== TARS1 – Threonine--tRNA ligase 1, cytoplasmic in Homo sapiens (entries 1 to 247 of 1237) ==

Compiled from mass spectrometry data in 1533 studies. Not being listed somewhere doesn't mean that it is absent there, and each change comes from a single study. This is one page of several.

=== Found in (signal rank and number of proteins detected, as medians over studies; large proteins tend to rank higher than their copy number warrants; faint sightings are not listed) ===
MDA-MB-231-LM2 cells | no. 48 of 5600 (1 study)
stem cell-derived cerebral organoids | no. 54 of 5600 (1 study)
low-grade serous ovarian cancer cells | no. 54 of 3400 (1 study)
cervical squamous cell carcinoma cells | no. 77 of 6300 (1 study)
NCI-H1568 cells | no. 88 of 7200 (1 study)
JJN-3 cells | no. 110 of 8400 (1 study)
HFFF2 cells (Homo sapiens with Human betaherpesvirus 5) | no. 99 of 6800 (1 study)
THP-1 cells (Homo sapiens with Semliki Forest virus) | no. 86 of 4900 (1 study)
NCI-H929 cells | no. 110 of 8500 (1 study)
LM3 cells | no. 92 of 5300 (1 study)
HPAC cells | no. 86 of 4300 (2 studies, 75 to 98)
HUVEC-CS cells | no. 110 of 5900 (1 study)
kidney tubular epithelial cells | no. 140 of 9200 (1 study)
giant cell tumor of bone cells | no. 120 of 7000 (1 study)
fibroblasts (Homo sapiens with human cytomegalovirus) | no. 120 of 6600 (1 study)
Patu-T cells | no. 79 of 2800 (1 study)
OKF6/TERT1 cells | no. 98 of 4100 (1 study)
SiHa cells (Homo sapiens with Human papillomavirus type 16) | no. 96 of 3900 (1 study)
MEL202 R625G-DEG cells | no. 140 of 7900 (1 study)
HaCaT cells (Homo sapiens with Human alphaherpesvirus 1) | no. 120 of 5800 (1 study)
A549-hACE2 cells (Homo sapiens with Severe acute respiratory syndrome coronavirus 2) | no. 130 of 6700 (1 study)
urothelial cells | no. 140 of 7500 (1 study)
1BR3-hTERT cells | no. 140 of 7400 (1 study)
PSN1 cells | no. 160 of 8900 (1 study)
A549-hACE2 cells | no. 140 of 6700 (1 study)
urothelial cells (Homo sapiens with BK polyomavirus) | no. 150 of 7500 (1 study)
NCI-H292 cells | no. 82 of 2000 (1 study)
KMS-34 cells | no. 120 of 4700 (1 study)
bladder cancer cell lines | no. 130 of 4900 (1 study)
THP-1 macrophages (Homo sapiens with Vaccinia virus) | no. 160 of 7200 (1 study)
mesangial cells | no. 160 of 6800 (1 study)
renal proximal tubular epithelial cells (Homo sapiens with BK polyomavirus) | no. 170 of 7500 (1 study)
renal proximal tubular epithelial cells | no. 170 of 7500 (1 study)
HLE-B3 cells | no. 140 of 4600 (1 study)
SNU-C5 cells | no. 180 of 8000 (1 study)
GAMG cells | no. 170 of 7000 (2 studies, 68 to 270)
HFFF-TERT fibroblasts (Homo sapiens with Vaccinia virus) | no. 170 of 6900 (2 studies, 160 to 170)
HFFF-TERT fibroblasts | no. 170 of 6900 (2 studies)
LX-2 cells | no. 180 of 7300 (2 studies, 170 to 180)
HEK293A cells | no. 140 of 4400 (1 study)
A549 cells (Homo sapiens with Simian adenovirus Y25 with Severe acute respiratory syndrome coronavirus 2) | no. 170 of 6400 (1 study)
SNU-C5 cells (Homo sapiens with Escherichia coli) | no. 200 of 9100 (1 study)
BxPC-3 cells | no. 120 of 3300 (3 studies, 120 to 170)
endothelial colony forming cells | no. 200 of 8300 (1 study)
LS180 cells | no. 230 of 11000 (1 study)
RC-K8 cells | no. 190 of 7800 (1 study)
osteosarcoma cells | no. 180 of 7100 (1 study)
lymphoblastoid cells | no. 130 of 3600 (2 studies, 130 to 140)
SCaBER cells | no. 160 of 5400 (1 study)
DU145 cells | no. 180 of 6200 (2 studies, 77 to 280)
iPS cells | no. 130 of 3400 (5 studies, 120 to 520)
HT-1080 cells | no. 160 of 5000 (5 studies, 80 to 450)
placenta barrier model | no. 190 of 7000 (1 study)
T2 cells | no. 160 of 4700 (1 study)
SeAx cells | no. 140 of 3500 (1 study)
LNCaP cells | no. 160 of 5000 (8 studies, middle half 110 to 330)
SW480 and SW620 cells | no. 140 of 3700 (1 study)
SW1990 cells | no. 200 of 7000 (1 study)
urothelial tumoroids | no. 150 of 3800 (1 study)
cancer cell lines | no. 200 of 6900 (2 studies, 93 to 310)
H292 cells | no. 100 of 1700 (1 study)
MDA-MB-468 cells | no. 180 of 5600 (5 studies, 110 to 260)
RD cells (Homo sapiens with Enterovirus A71) | no. 130 of 2600 (1 study)
H4 neuroglioma cells | no. 150 of 3500 (1 study)
fibroblasts (Homo sapiens with Murine respirovirus) | no. 210 of 7300 (1 study)
cultured cancer cells | no. 230 of 8300 (1 study)
Hs 578T cells | no. 190 of 5600 (2 studies, 170 to 220)
NCH82 cells | no. 130 of 2600 (1 study)
TEX cells | no. 220 of 6800 (1 study)
HFFF2 cells | no. 220 of 6700 (1 study)
UM-UC-3 cells | no. 170 of 4100 (2 studies, 140 to 200)
OECM-1 cells | no. 220 of 6700 (1 study)
KM12L4a cells | no. 200 of 5600 (1 study)
GP2d cells | no. 220 of 6200 (1 study)
SaOS-2 cells | no. 200 of 5400 (2 studies, 130 to 280)
mammary epithelial and breast cancer cell lines | no. 180 of 4300 (1 study)
SW1463 cells | no. 260 of 8600 (1 study)
induced pluripotent stem cells | no. 230 of 7000 (20 studies, middle half 190 to 320)
differentiated neural progenitor cells | no. 220 of 5900 (1 study)
luminal progenitor cells | no. 220 of 5800 (1 study)
endothelial cells | no. 190 of 4300 (1 study)
U2OS cells | no. 210 of 5400 (17 studies, middle half 100 to 270)
HPNE cells | no. 210 of 4900 (1 study)
trophectoderm-like cells | no. 270 of 8600 (1 study)
SCC13 cells | no. 200 of 4400 (1 study)
QBI-293 cells | no. 250 of 7000 (1 study)
N/TERT keratinocytes | no. 210 of 4700 (1 study)
Panc 10.05 cells | no. 220 of 5500 (1 study)
MDA-MB-231 cells | no. 200 of 4100 (40 studies, middle half 140 to 300)
RMG-1 cells | no. 150 of 2500 (1 study)
UPMD2 cells | no. 170 of 3200 (1 study)
92-1 cells | no. 170 of 2900 (1 study)
urothelial tumor cells | no. 190 of 3700 (1 study)
naive pluripotent stem cells | no. 200 of 4300 (1 study)
BT-20 cells | no. 240 of 6000 (2 studies, 110 to 370)
NCI-H838 cells | no. 170 of 3100 (1 study)
A375R cells | no. 230 of 5600 (1 study)
pancreatic cancer cells | no. 250 of 6300 (3 studies, 66 to 520)
MCF7 and T47D cells | no. 270 of 7400 (1 study)
A431/CCKBR cells | no. 190 of 3500 (1 study)
Hs 766T cells | no. 160 of 2700 (1 study)
H1792 cells | no. 170 of 2900 (1 study)
Kasumi-1 cells | no. 210 of 4500 (3 studies, 120 to 390)
PC-3 and PC-3M cells | no. 160 of 2600 (1 study)
ABC-1 cells | no. 180 of 3300 (1 study)
293T cells (Homo sapiens with Severe acute respiratory syndrome coronavirus 2) | no. 280 of 7600 (1 study)
HCCLM3 cells | no. 250 of 5800 (1 study)
293T cells | no. 240 of 5400 (2 studies, 180 to 290)
patient-derived tumoroids | no. 260 of 6600 (1 study)
SCC61 cells | no. 190 of 3300 (1 study)
GSC456 glioblastoma stem cells | no. 270 of 7000 (1 study)
Flp-In 293 cells | no. 290 of 7700 (1 study)
bone marrow stromal stem cells | no. 200 of 3700 (1 study)
HK-2 cells (Homo sapiens with Severe acute respiratory syndrome coronavirus 2) | no. 220 of 4300 (1 study)
KBM-7 cells | no. 290 of 7500 (1 study)
H9 embryonic stem cells | no. 230 of 4600 (1 study)
embryonic stem cells | no. 280 of 7100 (6 studies, 100 to 880)
COR-L24 cells | no. 310 of 8500 (1 study)
OCI-AML3 cells | no. 220 of 4300 (3 studies, 100 to 250)
HEK293 Flp-In cells | no. 310 of 8400 (1 study)
MKL-1 cells (Homo sapiens with Merkel cell polyomavirus) | no. 210 of 3900 (1 study)
A549 cells (Homo sapiens with Influenza B virus) | no. 250 of 5300 (1 study)
U1 cells (Homo sapiens with Human immunodeficiency virus 1) | no. 270 of 6400 (1 study)
iPSC-derived neuronal cells | no. 300 of 7600 (1 study)
dermal microvascular endothelial cells | no. 280 of 6700 (2 studies, 160 to 410)
T-REx-293 cells | no. 290 of 7100 (2 studies, 170 to 410)
A549-ACE2 cells | no. 260 of 5700 (3 studies, 180 to 460)
PLB-985 cells | no. 270 of 5900 (1 study)
HFFF-TERT fibroblasts (Homo sapiens with Human betaherpesvirus 5) | no. 290 of 7000 (2 studies, 110 to 480)
RERF-LC-KJ cells | no. 200 of 3300 (1 study)
RKO cells | no. 250 of 5200 (9 studies, middle half 170 to 300)
PL-21 cells | no. 270 of 5700 (1 study)
BT-474 cells | no. 270 of 5800 (4 studies, 64 to 550)
NCI-H1975 cells | no. 260 of 5500 (2 studies, 210 to 310)
A375 cells | no. 260 of 5500 (15 studies, middle half 240 to 340)
K562 cells | no. 270 of 5900 (22 studies, middle half 170 to 370)
BPH1 cells | no. 140 of 1600 (1 study)
A549-ACE2 cells (Homo sapiens with Severe acute respiratory syndrome coronavirus 2) | no. 270 of 5700 (3 studies, 150 to 530)
SNU-423 cells | no. 290 of 6600 (1 study)
MRC-5 cells (Homo sapiens with Simian adenovirus Y25 with Severe acute respiratory syndrome coronavirus 2) | no. 280 of 5900 (1 study)
H4 cells | no. 260 of 5100 (1 study)
A-498 cells | no. 270 of 5300 (2 studies, 200 to 330)
1321N1 cells | no. 380 of 11000 (1 study)
UPMM2 cells | no. 200 of 3000 (1 study)
WM-266-4 cells | no. 180 of 2500 (1 study)
A673 cells | no. 290 of 5900 (2 studies, 180 to 400)
OV81.2 cells | no. 320 of 7200 (1 study)
H1299 cells | no. 320 of 7300 (3 studies, 310 to 510)
DKFZ-BT40 cells | no. 280 of 5600 (1 study)
choroid plexus organoids | no. 300 of 6300 (1 study)
Caco-2 cells (Homo sapiens with Severe acute respiratory syndrome coronavirus 2) | no. 270 of 5100 (4 studies, 240 to 430)
Ewing sarcoma xenograft tumors (Homo sapiens with Mus musculus) | no. 280 of 5600 (1 study)
MFM223 and MDA-MB-231 cells | no. 320 of 6900 (1 study)
triple-negative breast cancer cells | no. 180 of 2300 (1 study)
UPMM3 cells | no. 220 of 3200 (1 study)
MOLT-4 cells | no. 290 of 5600 (2 studies, 230 to 350)
SW620 cells | no. 270 of 5000 (6 studies, 160 to 340)
WaGa cells (Homo sapiens with Merkel cell polyomavirus) | no. 250 of 4200 (1 study)
A549 cells | no. 300 of 6200 (32 studies, middle half 250 to 540)
bone marrow mesenchymal stem cells | no. 250 of 4000 (3 studies, 190 to 940)
143B cells | no. 260 of 4500 (1 study)
PL45 cells | no. 200 of 2500 (1 study)
iPSC-derived astrocytes (Homo sapiens with JC polyomavirus) | no. 340 of 7600 (1 study)
SK-MEL-147 cells | no. 350 of 8000 (1 study)
HAP1 cells | no. 330 of 7100 (11 studies, middle half 220 to 450)
HEK293 cells | no. 280 of 5200 (51 studies, middle half 180 to 440)
THP-1 cells | no. 260 of 4400 (18 studies, middle half 170 to 510)
pancreatic neuroendocrine neoplasm | no. 330 of 7000 (1 study)
BJ-5ta cells | no. 320 of 6400 (1 study)
C1R cells | no. 190 of 2200 (1 study)
K029A cells | no. 330 of 6600 (1 study)
786-O cells | no. 130 of 1100 (2 studies, 130 to 140)
H441 cells | no. 350 of 7600 (3 studies, 340 to 1300)
intestinal epithelial cell monolayers | no. 300 of 5500 (1 study)
SUM159PT cells | no. 300 of 5600 (6 studies, 100 to 790)
WM239A cells | no. 350 of 7200 (1 study)
EGI-1 cells | no. 310 of 5800 (1 study)
ERα-CALUX cells | no. 280 of 4700 (1 study)
LNCaP AI cells | no. 340 of 6700 (1 study)
KG-1 cells | no. 320 of 6000 (1 study)
UT-7 cells | no. 320 of 5900 (1 study)
A549 cells (Homo sapiens with Human adenovirus C serotype 5) | no. 310 of 5600 (1 study)
Panc-1 cells | no. 320 of 5900 (7 studies, 120 to 650)
NIH:OVCAR-3 cells | no. 290 of 4900 (1 study)
hematopoietic stem cells | no. 250 of 3500 (1 study)
AsPC-1 cells | no. 260 of 4000 (3 studies, 240 to 290)
NCI-H1650 cells | no. 250 of 3300 (1 study)
PC-3 cells | no. 310 of 5200 (9 studies, middle half 220 to 370)
SD-1 cells | no. 320 of 5700 (1 study)
HMy2.C1R cells | no. 380 of 7700 (1 study)
UMRC-2 cells | no. 210 of 2400 (1 study)
ovarian clear cell carcinoma cells | no. 340 of 6100 (1 study)
AC16 cells (Homo sapiens with Severe acute respiratory syndrome coronavirus 2) | no. 290 of 4400 (1 study)
THP-1 cells (Homo sapiens with Mycobacterium marinum) | no. 240 of 3100 (1 study)
iPSC-derived endothelial cells | no. 360 of 6700 (1 study)
Ishikawa cells | no. 320 of 5400 (2 studies, 160 to 480)
MKN cells | no. 210 of 2200 (1 study)
2102Ep cells | no. 250 of 3200 (1 study)
PNT1A cells | no. 320 of 5300 (1 study)
A549 cells (Homo sapiens with Severe acute respiratory syndrome coronavirus 2) | no. 280 of 4100 (4 studies, 240 to 670)
iPSC-derived cardiomyocyte differentiation culture | no. 300 of 4400 (1 study)
HEK293T cells | no. 310 of 4900 (49 studies, middle half 240 to 430)
HEL92.1.7 cells | no. 340 of 5800 (1 study)
lentoid bodies | no. 420 of 8700 (1 study)
lymphoma cell lines | no. 430 of 9100 (1 study)
RS4;11 cells | no. 350 of 5800 (1 study)
SIG-M5 cells | no. 350 of 5800 (1 study)
LS174T cells | no. 310 of 4700 (2 studies, 290 to 340)
A431 cells | no. 360 of 6200 (4 studies, 180 to 880)
olfactory neuroepithelial cells | no. 250 of 2900 (1 study)
podocytes | no. 240 of 2700 (2 studies, 220 to 260)
VL-17A cells | no. 360 of 6100 (1 study)
LP-1 cells | no. 410 of 8100 (1 study)
iPSC-derived neurons | no. 370 of 6600 (5 studies, 220 to 730)
aortic smooth muscle cells | no. 330 of 5300 (1 study)
tumor pericytes | no. 340 of 5600 (1 study)
A549 cells (Homo sapiens with Influenza A virus) | no. 390 of 7100 (4 studies, 180 to 1000)
LUHMES cells | no. 320 of 4700 (2 studies, 300 to 330)
retinal pigment epithelium | no. 390 of 7100 (1 study)
enteroids | no. 370 of 6300 (1 study)
EA.hy926 cells | no. 410 of 7900 (2 studies, 390 to 440)
CHP-212 cells | no. 210 of 1900 (1 study)
low-density neutrophils | no. 270 of 3200 (1 study)
imBMEP-A cells | no. 280 of 3500 (1 study)
ME-1 cells | no. 360 of 5800 (1 study)
Hep3B2.1-7 cells | no. 380 of 6600 (1 study)
HPDE cells | no. 240 of 2500 (1 study)
NCM460 cells | no. 180 of 1300 (1 study)
LS1034 cells | no. 420 of 7900 (1 study)
MV4-11 cells | no. 380 of 6300 (6 studies, 300 to 640)
meibomian gland carcinoma cells | no. 290 of 3800 (1 study)
A1847 cells | no. 320 of 4400 (1 study)
HCT116 cells | no. 360 of 5400 (32 studies, middle half 220 to 480)
SUIT-2.028 cells | no. 200 of 1700 (1 study)
liver sinusoidal endothelial cells | no. 410 of 6800 (1 study)
SET-2 cells | no. 380 of 5900 (1 study)
Tig120 fibroblasts | no. 290 of 3500 (1 study)
U-87 MG cells | no. 360 of 5200 (4 studies, 300 to 510)
JSQ-3 cells | no. 280 of 3300 (1 study)
ChiPS4 cells | no. 310 of 3900 (1 study)
HEL cells | no. 370 of 5500 (1 study)
OSU-CLL cells | no. 140 of 840 (1 study)
bone marrow stromal cells | no. 270 of 2800 (2 studies, 230 to 300)
JeKo-1 cells | no. 380 of 5500 (1 study)
OCI-AML2 cells | no. 370 of 5200 (2 studies, 340 to 390)
NB4 cells | no. 350 of 4900 (2 studies, 330 to 380)
OPM-2 cells | no. 460 of 8100 (1 study)